Title: Oxidized phospholipids in human MDA-MB-231 breast cancer cells after 6 h of 1 µM RSL3 versus DMSO

RSL3 is a small-molecule inhibitor of glutathione peroxidase 4 (GPX4), which detoxifies phospholipid hydroperoxides. Inhibiting it is a standard way to induce ferroptosis, a cell death driven by iron-dependent lipid peroxidation. Triple-negative MDA-MB-231 breast cancer cells received a low dose of RSL3 or the DMSO vehicle for 6 h. Oxidized PE, PC and PI species with arachidonoyl (20:4) or adrenoyl (22:4) chains and one to three extra oxygens were then quantified by targeted LC-MS/MS.

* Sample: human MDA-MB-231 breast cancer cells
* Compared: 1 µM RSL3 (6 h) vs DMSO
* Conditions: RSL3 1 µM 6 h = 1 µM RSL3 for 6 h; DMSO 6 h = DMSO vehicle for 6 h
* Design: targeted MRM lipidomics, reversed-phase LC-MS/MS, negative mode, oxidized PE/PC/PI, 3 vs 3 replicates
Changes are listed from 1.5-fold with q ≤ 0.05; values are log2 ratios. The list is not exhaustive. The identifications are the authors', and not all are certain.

Of 26 compounds tested, 9 were higher and none lower in “RSL3 1 µM 6 h” than in “DMSO 6 h”.

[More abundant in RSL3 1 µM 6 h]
* PE 16:0/20:4;O3 — +2.9
* PE 18:0/22:4;O3 (tentative) — +2.6
* PE 16:0/22:4;O3 (tentative) — +2.6
* PE 18:0/22:4;O2 (tentative) — +2.3
* PE 18:0/20:4;O3 — +2.2
* PE 16:0/20:4;O — +1.0
* PE 18:1/20:4;O3 — +1.0
* PE 16:0/22:4;O2 (tentative) — +1.0
* PE 18:0/20:4;O2 — +0.8

Every species that increases is an oxidized PE with an arachidonoyl or adrenoyl chain. The strongest rises are in forms with three added oxygens, such as PE 16:0/20:4;O3. Assignments of the 22:4-containing species are tentative.